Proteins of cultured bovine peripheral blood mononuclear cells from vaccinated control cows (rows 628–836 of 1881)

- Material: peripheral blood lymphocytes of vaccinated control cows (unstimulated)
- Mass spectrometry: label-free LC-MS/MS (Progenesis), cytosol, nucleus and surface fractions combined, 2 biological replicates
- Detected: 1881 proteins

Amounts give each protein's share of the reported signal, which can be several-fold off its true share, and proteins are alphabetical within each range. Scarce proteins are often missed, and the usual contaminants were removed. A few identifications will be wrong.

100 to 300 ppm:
- A0JN77_BOVIN
- A4FUC8_BOVIN
- A5D7C6_BOVIN
- A5D7S0_BOVIN
- A5PJD6_BOVIN
- A5PK81_BOVIN
- A6H797_BOVIN
- A6QNM9_BOVIN
- A6QPC6_BOVIN
- A6QQA3_BOVIN
- A6QQR5_BOVIN
- A6QR35_BOVIN
- A7MBC5_BOVIN
- A7MBD4_BOVIN
- A8PVV5_BOVIN
- Acyl-coenzyme A thioesterase 9, mitochondrial (ACOT9)
- Medium-chain acyl-CoA ligase ACSF2, mitochondrial (ACSF2)
- UniProtKB/Swiss-Prot (ADA10_BOVIN)
- HGNC Symbol (AIFM1)
- Amine oxidase [copper-containing] 3 (AOC3)
- UniProtKB/Swiss-Prot (APOC3_BOVIN)
- EntrezGene (APOE)
- ADP-ribosylation factor 4 (ARF4)
- HGNC Symbol (ARF6)
- HGNC Symbol (ARID1A)
- EntrezGene (ARPC5)
- EntrezGene (ART5)
- Asparagine synthetase [glutamine-hydrolyzing] (ASNS)
- EntrezGene (ATP2A3)
- UniProtKB/Swiss-Prot (ATPK_BOVIN)
- B7TYH9_BOVIN
- UniProtKB/Swiss-Prot (BAX_BOVIN)
- UniProtKB/Swiss-Prot (BLVRB_BOVIN)
- Macrophage-capping protein (CAPG)
- F-actin-capping protein subunit alpha-2 (CAPZA2)
- UniProtKB/Swiss-Prot (CATH_BOVIN)
- UniProtKB/Swiss-Prot (CATK_BOVIN)
- UniProtKB/Swiss-Prot (CATS_BOVIN)
- HGNC Symbol (CCT6A)
- HGNC Symbol (CD19)
- T-cell surface glycoprotein CD3 delta chain (CD3D)
- Phosphatidate cytidylyltransferase 2 (CDS2)
- Coactosin-like protein (COTL1)
- HGNC Symbol (CRLF3)
- Alpha-S1-casein (CSN1S1)
- Alpha-S2-casein (CSN1S2)
- EntrezGene (DDX19B)
- HGNC Symbol (DENND4C)
- HGNC Symbol (DOCK11)
- UniProtKB/Swiss-Prot (DRG1_BOVIN)
- EntrezGene (EIF2A)
- HGNC Symbol (EIF3F)
- ENSBTAP00000036813
- ENSBTAP00000043570
- UniProtKB/Swiss-Prot (ERO1A_BOVIN)
- F1MEQ3_BOVIN
- F1MK30_BOVIN
- F1MWQ2_BOVIN
- F1N556_BOVIN
- EntrezGene (F5)
- EntrezGene (FUS)
- UniProtKB/Swiss-Prot (GBB1_BOVIN)
- EntrezGene (GLOD4)
- Guanine nucleotide-binding protein G(I)/G(S)/G(T) subunit beta-2 (GNB2)
- Hepatoma-derived growth factor (HDGF)
- HGNC Symbol (HIST1H1A)
- HGNC Symbol (HNRNPH3)
- UniProtKB/Swiss-Prot (IMDH2_BOVIN)
- HGNC Symbol (KHSRP)
- UniProtKB/Swiss-Prot (KPCB_BOVIN)
- LIM and SH3 domain protein 1 (LASP1)
- EntrezGene (LETM1)
- EntrezGene (MAN2B1)
- HGNC Symbol (MARK3)
- HGNC Symbol (MCM2)
- DNA replication licensing factor MCM7 (MCM7)
- EntrezGene (MS4A1)
- Cytochrome c oxidase subunit 2 (MT-CO2)
- Myosin regulatory light polypeptide 9 (MYL9)
- UniProtKB/Swiss-Prot (P5CR3_BOVIN)
- HGNC Symbol (PDS5B)
- HGNC Symbol (PFAS)
- UniProtKB/Swiss-Prot (PGM1_BOVIN)
- cAMP-dependent protein kinase type I-alpha regulatory subunit (PRKAR1A)
- HGNC Symbol (PRPF40A)
- Proteasome subunit alpha type-7 (PSMA7)
- 26S proteasome regulatory subunit 7 (PSMC2)
- 26S proteasome regulatory subunit 6B (PSMC4)
- 26S proteasome regulatory subunit 8 (PSMC5)
- UniProtKB/Swiss-Prot (PSMD5_BOVIN)
- Q0P5K0_BOVIN
- Q148M9_BOVIN
- Q1RMR8_BOVIN
- Q24JZ4_BOVIN
- Q24JZ7_BOVIN
- Q2KIA8_BOVIN
- Q2KII3_BOVIN
- Q2KIS5_BOVIN
- Q2KIW2_BOVIN
- Q32PA1_BOVIN
- Q3SX31_BOVIN
- Q3ZCH8_BOVIN
- Q52ZH3_BOVIN
- Q5E9F1_BOVIN
- Q8MKD4_BOVIN
- Q95MQ1_BOVIN
- UniProtKB/Swiss-Prot (RAC1_BOVIN)
- RAS protein activator like-3 (RASAL3)
- Histone-binding protein RBBP7 (RBBP7)
- UniProtKB/Swiss-Prot (RL10A_BOVIN)
- UniProtKB/Swiss-Prot (RL27A_BOVIN)
- UniProtKB/Swiss-Prot (RL31_BOVIN)
- UniProtKB/Swiss-Prot (RLA2_BOVIN)
- Large ribosomal subunit protein eL15 (RPL15)
- Large ribosomal subunit protein uL29 (RPL35)
- Small ribosomal subunit protein eS12 (RPS12)
- EntrezGene (RPS26)
- UniProtKB/Swiss-Prot (SF3A1_BOVIN)
- HGNC Symbol (SH3BP1)
- UniProtKB/Swiss-Prot (SMRD2_BOVIN)
- UniProtKB/Swiss-Prot (SMU1_BOVIN)
- EntrezGene (SNRNP40)
- EntrezGene (SRRT)
- UniProtKB/Swiss-Prot (STIP1_BOVIN)
- Sulfotransferase 1A1 (SULT1A1)
- Tropomyosin alpha-3 chain (TPM3)
- U5 small nuclear ribonucleoprotein TSSC4 (TSSC4)
- HGNC Symbol (USP5)
- Serine/threonine-protein kinase VRK3 (VRK3)
- EntrezGene (WDR5)
- EntrezGene (YBX1)
- 14-3-3 protein eta (YWHAH)

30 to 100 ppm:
- A5D7P3_BOVIN
- A5PK04_BOVIN
- A5PK20_BOVIN
- A6H732_BOVIN
- A6QLB5_BOVIN
- A6QQX8_BOVIN
- A7E3T7_BOVIN
- EntrezGene (ANP32B)
- EntrezGene (APOH)
- UniProtKB/Swiss-Prot (APT_BOVIN)
- HGNC Symbol (ARHGAP1)
- V-type proton ATPase subunit d 2 (ATP6V0D2)
- EntrezGene (CD180)
- Coatomer subunit epsilon (COPE)
- Cytochrome c oxidase subunit 5A, mitochondrial (COX5A)
- Diacylglycerol kinase alpha (DGKA)
- UniProtKB/Swiss-Prot (DNPEP_BOVIN)
- HGNC Symbol (DSP)
- Elongation factor 1-beta (EEF1B)
- HGNC Symbol (EHD4)
- UniProtKB/Swiss-Prot (EIF3E_BOVIN)
- ENSBTAP00000002055
- ENSBTAP00000017445
- ENSBTAP00000024692
- ENSBTAP00000050465
- F1MDW1_BOVIN
- F1MLV1_BOVIN
- F1MVZ6_BOVIN
- F1MZK0_BOVIN
- F2Z4F0_BOVIN
- HGNC Symbol (FLNB)
- UniProtKB/Swiss-Prot (FPPS_BOVIN)
- Trifunctional purine biosynthetic protein adenosine-3 (GART)
- EntrezGene (GCLC)
- Glycerol-3-phosphate dehydrogenase, mitochondrial (GPD2)
- G-protein coupled receptor 183 (GPR183)
- UniProtKB/Swiss-Prot (H10_BOVIN)
- EntrezGene (ICAM3)
- UniProtKB/Swiss-Prot (IF4A2_BOVIN)
- HGNC Symbol (IPO7)
- EntrezGene (LANCL1)
- EntrezGene (LGMN)
- Matrix metalloproteinase-9 (MMP9)
- UniProtKB/Swiss-Prot (NDUV1_BOVIN)
- Nucleoside diphosphate kinase B (NME2)
- EntrezGene (NOP2)
- HGNC Symbol (OXSR1)
- Phosphatidylinositol transfer protein beta isoform (PITPNB)
- UniProtKB/Swiss-Prot (PSA6_BOVIN)
- Proteasome subunit beta type-4 (PSMB4)
- EntrezGene (PTGR1)
- EntrezGene (PUF60)
- Q0IIL6_BOVIN
- Q148D6_BOVIN
- Q1RML5_BOVIN
- Q3MHK9_BOVIN
- Q3SZJ7_BOVIN
- Q3T0Y1_BOVIN
- Q3ZCA7_BOVIN
- EntrezGene (RAB1B)
- Double-strand-break repair protein rad21 homolog (RAD21)
- EntrezGene (REEP5)
- Large ribosomal subunit protein eL33 (RPL35A)
- Large ribosomal subunit protein uL6 (RPL9)
- Small ribosomal subunit protein uS19 (RPS15)
- SUMO-activating enzyme subunit 1 (SAE1)
- EntrezGene (SERPINB6)
- UniProtKB/Swiss-Prot (SPSY_BOVIN)
- UniProtKB/Swiss-Prot (SRSF7_BOVIN)
- EntrezGene (STAT3)
- Syntaxin-7 (STX7)
- EntrezGene (STXBP2)
- HGNC Symbol (SURF1)
- Transgelin-2 (TAGLN2)
- Tubulin beta-4B chain (TUBB4B)
- EntrezGene (UBA6)
- Vacuolar protein sorting-associated protein 26A (VPS26A)